**Bos taurus TMED5 (Transmembrane emp24 domain-containing protein 5) [Q2KJ84]**

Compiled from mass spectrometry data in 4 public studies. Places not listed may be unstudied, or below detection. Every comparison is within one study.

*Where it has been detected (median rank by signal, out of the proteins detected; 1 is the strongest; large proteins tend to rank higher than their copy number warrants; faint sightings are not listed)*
• peripheral blood lymphocytes: #1100 of 1900 (1 study)
• rumen epithelium: #1600 of 3000 (1 study)
• kidney: #2200 of 5200 (1 study)
• granulosa cells: #2400 of 4100 (1 study)